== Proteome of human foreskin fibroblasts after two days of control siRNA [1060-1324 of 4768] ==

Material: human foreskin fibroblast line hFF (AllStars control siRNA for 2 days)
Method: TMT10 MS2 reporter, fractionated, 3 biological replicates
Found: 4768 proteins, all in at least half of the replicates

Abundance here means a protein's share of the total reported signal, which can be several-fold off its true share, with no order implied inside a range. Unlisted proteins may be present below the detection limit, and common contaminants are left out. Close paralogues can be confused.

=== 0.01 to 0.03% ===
ABR (Active breakpoint cluster region-related protein) [Q12979]; ACAA2 (3-ketoacyl-CoA thiolase, mitochondrial) [P42765]; AGRN (Agrin) [O00468]; AIFM1 (Apoptosis-inducing factor 1, mitochondrial) [O95831]; AK1 (Adenylate kinase isoenzyme 1) [P00568]; AMPD2 (AMP deaminase 2) [Q01433]; ANO10 (Anoctamin-10) [Q9NW15]; AP1G1 (AP-1 complex subunit gamma-1) [O43747]; ARF4 (ADP-ribosylation factor 4) [P18085]; ARF6 (ADP-ribosylation factor 6) [P62330]; ASNS (Asparagine synthetase [glutamine-hydrolyzing]) [P08243]; ATP2B1 (Plasma membrane calcium-transporting ATPase 1) [P20020]; ATP6V1C1 (V-type proton ATPase subunit C 1) [P21283]; ATXN10 (Ataxin-10) [Q9UBB4]; BANF1 (Barrier-to-autointegration factor) [O75531]; BCAT1 (Branched-chain-amino-acid aminotransferase, cytosolic) [P54687]; BCLAF1 (Bcl-2-associated transcription factor 1) [Q9NYF8]; BRIX1 (Ribosome biogenesis protein BRX1 homolog) [Q8TDN6]; BTF3 (Transcription factor BTF3) [P20290]; BUB3 (Mitotic checkpoint protein BUB3) [O43684]; C1QBP (Complement component 1 Q subcomponent-binding protein, mitochondrial) [Q07021]; CAB39 (Calcium-binding protein 39) [Q9Y376]; CAPG (Macrophage-capping protein) [P40121].
CAPZA2 (F-actin-capping protein subunit alpha-2) [P47755]; CARM1 (Histone-arginine methyltransferase CARM1) [Q86X55]; CBX5 (Chromobox protein homolog 5) [P45973]; CDH11 (Cadherin-11) [P55287]; CHMP4B (Charged multivesicular body protein 4b) [Q9H444]; CIRBP (Cold-inducible RNA-binding protein) [Q14011]; CIT (Citron Rho-interacting kinase) [O14578]; CLINT1 (Clathrin interactor 1) [Q14677]; COPE (Coatomer subunit epsilon) [O14579]; COPS2 (COP9 signalosome complex subunit 2) [P61201]; COPS3 (COP9 signalosome complex subunit 3) [Q9UNS2]; COPS5 (COP9 signalosome complex subunit 5) [Q92905]; COX4I1 (Cytochrome c oxidase subunit 4 isoform 1, mitochondrial) [P13073]; COX6C (Cytochrome c oxidase subunit 6C) [P09669]; CPT1A (Carnitine O-palmitoyltransferase 1, liver isoform) [P50416]; CRKL (Crk-like protein) [P46109]; CRYZ (Quinone oxidoreductase) [Q08257]; CSNK2A1/CSNK2A3 (Casein kinase II subunit alpha) [P68400]; CSNK2B (Casein kinase II subunit beta) [P67870]; CSRP2 (Cysteine and glycine-rich protein 2) [Q16527]; CSTB (Cystatin-B) [P04080]; CTSA (Lysosomal protective protein) [P10619]; CTSZ (Cathepsin Z) [Q9UBR2].
CUL3 (Cullin-3) [Q13618]; CUL5 (Cullin-5) [Q93034]; CYB5R1 (NADH-cytochrome b5 reductase 1) [Q9UHQ9]; CZIB (CXXC motif containing zinc binding protein) [Q9NWV4]; DCTN3 (Dynactin subunit 3) [O75935]; DDX18 (ATP-dependent RNA helicase DDX18) [Q9NVP1]; DDX27 (Probable ATP-dependent RNA helicase DDX27) [Q96GQ7]; DDX42 (ATP-dependent RNA helicase DDX42) [Q86XP3]; DDX6 (Probable ATP-dependent RNA helicase DDX6) [P26196]; DHX30 (ATP-dependent RNA helicase DHX30) [Q7L2E3]; DIP2B (Disco-interacting protein 2 homolog B) [Q9P265]; DNAJB11 (DnaJ homolog subfamily B member 11) [Q9UBS4]; DNMT1 (DNA (cytosine-5)-methyltransferase 1) [P26358]; DOCK5 (Dedicator of cytokinesis protein 5) [Q9H7D0]; DOCK7 (Dedicator of cytokinesis protein 7) [Q96N67]; DPP9 (Dipeptidyl peptidase 9) [Q86TI2]; DRG1 (Developmentally-regulated GTP-binding protein 1) [Q9Y295]; DYNC1I2 (Cytoplasmic dynein 1 intermediate chain 2) [Q13409]; DYNLL1 (Dynein light chain 1, cytoplasmic) [P63167]; ECHS1 (Enoyl-CoA hydratase, mitochondrial) [P30084]; EIF1AX (Eukaryotic translation initiation factor 1A, X-chromosomal) [P47813]; EIF2B1 (Translation initiation factor eIF2B subunit alpha) [Q14232]; EIF3K (Eukaryotic translation initiation factor 3 subunit K) [Q9UBQ5].
EIF4A3 (Eukaryotic initiation factor 4A-III) [P38919]; EIF4H (Eukaryotic translation initiation factor 4H) [Q15056]; EMC1 (ER membrane protein complex subunit 1) [Q8N766]; EMILIN1 (EMILIN-1) [Q9Y6C2]; EML4 (Echinoderm microtubule-associated protein-like 4) [Q9HC35]; ENAH (Protein enabled homolog) [A0A0U1RRM6]; ENG (Endoglin) [P17813]; EPS15 (Epidermal growth factor receptor substrate 15) [P42566]; ERH (Enhancer of rudimentary homolog) [P84090]; ERLIN1 (Erlin-1) [O75477]; ESYT2 (Extended synaptotagmin-2) [A0FGR8]; ETHE1 (Persulfide dioxygenase ETHE1, mitochondrial) [O95571]; EXOSC10 (Exosome complex component 10) [Q01780]; FAM3C (Protein FAM3C) [Q92520]; FBL (rRNA 2'-O-methyltransferase fibrillarin) [P22087]; FDPS (Farnesyl pyrophosphate synthase) [P14324]; FEN1 (Flap endonuclease 1) [P39748]; FKBP15 (FK506-binding protein 15) [Q5T1M5]; FSTL1 (Follistatin-related protein 1) [Q12841]; FTSJ3 (pre-rRNA 2'-O-ribose RNA methyltransferase FTSJ3) [Q8IY81]; G3BP2 (Ras GTPase-activating protein-binding protein 2) [Q9UN86]; GBP1 (Guanylate-binding protein 1) [P32455]; GET3 (ATPase GET3) [O43681].
GIGYF2 (GRB10-interacting GYF protein 2) [Q6Y7W6]; GLO1 (Lactoylglutathione lyase) [Q04760]; GLS (Glutaminase kidney isoform, mitochondrial) [O94925]; GOLIM4 (Golgi integral membrane protein 4) [O00461]; GPS1 (COP9 signalosome complex subunit 1) [Q13098]; GPX1 (Glutathione peroxidase 1) [P07203]; GPX4 (Phospholipid hydroperoxide glutathione peroxidase GPX4) [P36969]; GPX8 (Probable glutathione peroxidase 8) [Q8TED1]; GSR (Glutathione reductase, mitochondrial) [P00390]; GSTK1 (Glutathione S-transferase kappa 1) [Q9Y2Q3]; GSTM3 (Glutathione S-transferase Mu 3) [P21266]; GSTT2B/GSTT2 (Glutathione S-transferase theta-2B) [P0CG30]; GTF2I (General transcription factor II-I) [P78347]; H1-10 (Histone H1.10) [Q92522]; H1-2 (Histone H1.2) [P16403]; H2BC21/H2BC3/H2BC17/… (Histone H2B type 2-E) [Q16778]; HBS1L (HBS1-like protein) [Q9Y450]; HEBP2 (Heme-binding protein 2) [Q9Y5Z4]; HINT1 (Adenosine 5'-monophosphoramidase HINT1) [P49773]; HMOX1 (Heme oxygenase 1) [P09601]; HNRNPH2 (Heterogeneous nuclear ribonucleoprotein H2) [P55795]; HOOK3 (Protein Hook homolog 3) [Q86VS8]; HSD17B10 (3-hydroxyacyl-CoA dehydrogenase type-2) [Q99714].
HSDL2 (Hydroxysteroid dehydrogenase-like protein 2) [Q6YN16]; HSPA2 (Heat shock-related 70 kDa protein 2) [P54652]; HSPE1-MOB4 (10 kDa heat shock protein, mitochondrial) [S4R3N1]; HTATIP2 (Protein HTATIP2) [Q9BUP3]; IDH3B (Isocitrate dehydrogenase [NAD] subunit beta, mitochondrial) [O43837]; IMPA1 (Inositol monophosphatase 1) [P29218]; ITGB5 (Integrin beta-5) [P18084]; JPT2 (Jupiter microtubule associated homolog 2) [Q9H910]; KPNA3 (Importin subunit alpha-4) [O00505]; LRRC15 (Leucine-rich repeat-containing protein 15) [Q8TF66]; LSS (Lanosterol synthase) [P48449]; LUC7L2 (Putative RNA-binding protein Luc7-like 2) [Q9Y383]; LYAR (Cell growth-regulating nucleolar protein) [Q9NX58]; MAGED2 (Melanoma-associated antigen D2) [Q9UNF1]; MAGT1 (Dolichyl-diphosphooligosaccharide--protein glycosyltransferase subunit MAGT1) [Q9H0U3]; MAP2K2 (Dual specificity mitogen-activated protein kinase kinase 2) [P36507]; MAP2K3 (Dual specificity mitogen-activated protein kinase kinase 3) [P46734]; MAT2B (Methionine adenosyltransferase 2 subunit beta) [Q9NZL9]; MAVS (Mitochondrial antiviral-signaling protein) [Q7Z434]; MBNL1 (Muscleblind-like protein 1) [Q9NR56]; MCTS1/MCTS2 (Malignant T-cell-amplified sequence 1) [Q9ULC4]; MESD (LRP chaperone MESD) [Q14696]; METAP1 (Methionine aminopeptidase 1) [P53582].
METAP2 (Methionine aminopeptidase 2) [P50579]; MIA3 (Transport and Golgi organization protein 1 homolog) [Q5JRA6]; MKI67 (Proliferation marker protein Ki-67) [P46013]; MLEC (Malectin) [Q14165]; MMP2 (72 kDa type IV collagenase) [P08253]; MOGS (Mannosyl-oligosaccharide glucosidase) [Q13724]; MRPL1 (Large ribosomal subunit protein uL1m) [Q9BYD6]; MTREX (Exosome RNA helicase MTR4) [P42285]; NAA10 (N-alpha-acetyltransferase 10) [P41227]; NAA50 (N-alpha-acetyltransferase 50) [Q9GZZ1]; NAGK (N-acetyl-D-glucosamine kinase) [Q9UJ70]; NAPG (Gamma-soluble NSF attachment protein) [Q99747]; NAT10 (RNA cytidine acetyltransferase) [Q9H0A0]; NCAPD2 (Condensin complex subunit 1) [Q15021]; NCEH1 (Neutral cholesterol ester hydrolase 1) [Q6PIU2]; NDUFV1 (NADH dehydrogenase [ubiquinone] flavoprotein 1, mitochondrial) [P49821]; NEXN (Nexilin) [Q0ZGT2]; NOLC1 (Nucleolar and coiled-body phosphoprotein 1) [Q14978]; NPLOC4 (Nuclear protein localization protein 4 homolog) [Q8TAT6]; NRXN1 (Neurexin-1) [Q9ULB1]; NUP153 (Nuclear pore complex protein Nup153) [P49790]; NUTF2 (Nuclear transport factor 2) [P61970]; OPA1 (Dynamin-like GTPase OPA1, mitochondrial) [O60313].
OPTN (Optineurin) [Q96CV9]; OSBPL8 (Oxysterol-binding protein-related protein 8) [Q9BZF1]; OXCT1 (Succinyl-CoA:3-ketoacid coenzyme A transferase 1, mitochondrial) [P55809]; PABPN1 (Polyadenylate-binding protein 2) [Q86U42]; PAFAH1B3 (Platelet-activating factor acetylhydrolase IB subunit alpha1) [Q15102]; PAPSS1 (Bifunctional 3'-phosphoadenosine 5'-phosphosulfate synthase 1) [O43252]; PAPSS2 (Bifunctional 3'-phosphoadenosine 5'-phosphosulfate synthase 2) [O95340]; PCBP2 (Poly(rC)-binding protein 2) [Q15366]; PDGFRB (Platelet-derived growth factor receptor beta) [P09619]; PDLIM4 (PDZ and LIM domain protein 4) [P50479]; PDS5A (Sister chromatid cohesion protein PDS5 homolog A) [Q29RF7]; PFDN2 (Prefoldin subunit 2) [Q9UHV9]; PFN2 (Profilin-2) [P35080]; PGRMC1 (Membrane-associated progesterone receptor component 1) [O00264]; PITPNA (Phosphatidylinositol transfer protein alpha isoform) [Q00169]; PITPNB (Phosphatidylinositol transfer protein beta isoform) [P48739]; PLOD2 (Procollagen-lysine,2-oxoglutarate 5-dioxygenase 2) [O00469]; PLXNB2 (Plexin-B2) [O15031]; PNPT1 (Polyribonucleotide nucleotidyltransferase 1, mitochondrial) [Q8TCS8]; PODXL (Podocalyxin) [O00592]; POSTN (Periostin) [Q15063]; PPIF (Peptidyl-prolyl cis-trans isomerase F, mitochondrial) [P30405]; PPP2R2A (Serine/threonine-protein phosphatase 2A 55 kDa regulatory subunit B alpha isoform) [P63151].
PRDX5 (Peroxiredoxin-5, mitochondrial) [P30044]; PRKACB (cAMP-dependent protein kinase catalytic subunit beta) [P22694]; PRRC1 (Protein PRRC1) [Q96M27]; PSIP1 (PC4 and SFRS1-interacting protein) [O75475]; PSMA2 (Proteasome subunit alpha type-2) [P25787]; PSMB1 (Proteasome subunit beta type-1) [P20618]; PSMB7 (Proteasome subunit beta type-7) [Q99436]; PSMD5 (26S proteasome non-ATPase regulatory subunit 5) [Q16401]; PSMD9 (26S proteasome non-ATPase regulatory subunit 9) [O00233]; PSME2 (Proteasome activator complex subunit 2) [Q9UL46]; RAB11B/RAB11A (Ras-related protein Rab-11B) [Q15907]; RAB18 (Ras-related protein Rab-18) [Q9NP72]; RAC1 (Ras-related C3 botulinum toxin substrate 1) [P63000]; RBM3 (RNA-binding protein 3) [P98179]; RBM39 (RNA-binding protein 39) [Q14498]; RBX1 (E3 ubiquitin-protein ligase RBX1) [P62877]; RPL22 (Large ribosomal subunit protein eL22) [P35268]; RPL27A (Large ribosomal subunit protein uL15) [P46776]; RPL31 (Large ribosomal subunit protein eL31) [P62899]; RPS6KA3 (Ribosomal protein S6 kinase alpha-3) [P51812]; RRP12 (RRP12-like protein) [Q5JTH9]; RRS1 (Ribosome biogenesis regulatory protein homolog) [Q15050]; RSU1 (Ras suppressor protein 1) [Q15404].
SACM1L (Phosphatidylinositol-3-phosphatase SAC1) [Q9NTJ5]; SAMM50 (Sorting and assembly machinery component 50 homolog) [Q9Y512]; SARNP (SAP domain-containing ribonucleoprotein) [P82979]; SCFD1 (Sec1 family domain-containing protein 1) [Q8WVM8]; SCPEP1 (Retinoid-inducible serine carboxypeptidase) [Q9HB40]; SDCBP (Syntenin-1) [O00560]; SDHB (Succinate dehydrogenase [ubiquinone] iron-sulfur subunit, mitochondrial) [P21912]; SEC16A (Protein transport protein Sec16A) [O15027]; SEC22B (Vesicle-trafficking protein SEC22b) [O75396]; SEC61A1/SEC61A2 (Protein transport protein Sec61 subunit alpha isoform 1) [P61619]; SEMA7A (Semaphorin-7A) [O75326]; SERPINB1 (Leukocyte elastase inhibitor) [P30740]; SERPINE1 (Plasminogen activator inhibitor 1) [P05121]; SH3BGRL (Adapter SH3BGRL) [O75368]; SH3BP4 (SH3 domain-binding protein 4) [Q9P0V3]; SKIC3 (Superkiller complex protein 3) [Q6PGP7]; SLC16A3 (Monocarboxylate transporter 4) [O15427]; SLC25A13 (Electrogenic aspartate/glutamate antiporter SLC25A13, mitochondrial) [Q9UJS0]; SLC25A5 (ADP/ATP translocase 2) [P05141]; SNRPA1 (U2 small nuclear ribonucleoprotein A') [P09661]; SNX5 (Sorting nexin-5) [Q9Y5X3]; SOD1 (Superoxide dismutase [Cu-Zn]) [P00441]; SOD2 (Superoxide dismutase [Mn], mitochondrial) [P04179].
SON (Protein SON) [P18583]; SPAG9 (C-Jun-amino-terminal kinase-interacting protein 4) [O60271]; SPART (Spartin) [Q8N0X7]; SRI (Sorcin) [P30626]; SRPX (Sushi repeat-containing protein SRPX) [P78539]; SRSF7 (Serine/arginine-rich splicing factor 7) [Q16629]; SRSF9 (Serine/arginine-rich splicing factor 9) [Q13242]; STAM2 (Signal transducing adapter molecule 2) [O75886]; STAT2 (Signal transducer and activator of transcription 2) [P52630]; STAT3 (Signal transducer and activator of transcription 3) [P40763]; STK24 (Serine/threonine-protein kinase 24) [Q9Y6E0]; STXBP1 (Syntaxin-binding protein 1) [P61764]; TBC1D15 (TBC1 domain family member 15) [Q8TC07]; TBL1XR1 (F-box-like/WD repeat-containing protein TBL1XR1) [Q9BZK7]; TCERG1 (Transcription elongation regulator 1) [O14776]; TIMP3 (Metalloproteinase inhibitor 3) [P35625]; TMED2 (Transmembrane emp24 domain-containing protein 2) [Q15363]; TMX1 (Thioredoxin-related transmembrane protein 1) [Q9H3N1]; TMX3 (Protein disulfide-isomerase TMX3) [Q96JJ7]; TNS1 (Tensin-1) [Q9HBL0]; TOR1AIP1 (Torsin-1A-interacting protein 1) [Q5JTV8]; TP53BP1 (TP53-binding protein 1) [Q12888]; TRA2B (Transformer-2 protein homolog beta) [P62995].
U2SURP (U2 snRNP-associated SURP motif-containing protein) [O15042]; UBA3 (NEDD8-activating enzyme E1 catalytic subunit) [Q8TBC4]; USP15 (Ubiquitin carboxyl-terminal hydrolase 15) [Q9Y4E8]; VAC14 (Protein VAC14 homolog) [Q08AM6]; VAPB (Vesicle-associated membrane protein-associated protein B/C) [O95292]; VPS26A (Vacuolar protein sorting-associated protein 26A) [O75436]; VPS29 (Vacuolar protein sorting-associated protein 29) [Q9UBQ0]; VTA1 (Vacuolar protein sorting-associated protein VTA1 homolog) [Q9NP79]; WASHC5 (WASH complex subunit 5) [Q12768]; XPO7 (Exportin-7) [Q9UIA9]; YBX3 (Y-box-binding protein 3) [P16989]; ZW10 (Centromere/kinetochore protein zw10 homolog) [O43264].